## MCM2 DNA replication licensing factor MCM2, Arabidopsis thaliana

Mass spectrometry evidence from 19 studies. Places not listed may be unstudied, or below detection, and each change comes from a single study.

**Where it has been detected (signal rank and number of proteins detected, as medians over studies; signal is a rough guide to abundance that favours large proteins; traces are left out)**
• cell suspension culture [no. 1100 of 4800 (1 study)]
• cultured cells [no. 1500 of 3500 (3 studies, 800 to 2200)]
• embryo [no. 1200 of 1900 (1 study)]
• mature pollen [no. 2100 of 3700 (1 study)]
• seedling [no. 3000 of 5800 (5 studies, 2100 to 4500)]
• root [no. 4200 of 6200 (4 studies, 3000 to 5100)]
• whole plant [no. 5300 of 8400 (2 studies, 4000 to 6700)]

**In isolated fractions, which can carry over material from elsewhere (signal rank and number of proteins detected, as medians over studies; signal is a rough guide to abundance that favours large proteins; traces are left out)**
• cell suspension culture, soluble fraction [no. 1500 of 6000 (1 study)]

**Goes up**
• imbibed (48 h) vs after-ripened seeds, monosomal fraction — seeds of Arabidopsis thaliana accession Col-0 — 7x (n=3)

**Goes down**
• carbon starvation vs control with carbon — Arabidopsis thaliana Col-0 plants — 1.8x (n=4)
• carbon starvation vs control with carbon, in atg5 knockout — Arabidopsis thaliana plants — 3.1x (n=4)
• carbon starvation vs control with carbon, in atg7 knockout — Arabidopsis thaliana plants — 3.2x (n=4)
• carbon starvation vs control with carbon, in atg8 nine-gene mutant — Arabidopsis thaliana plants — 3.6x (n=4)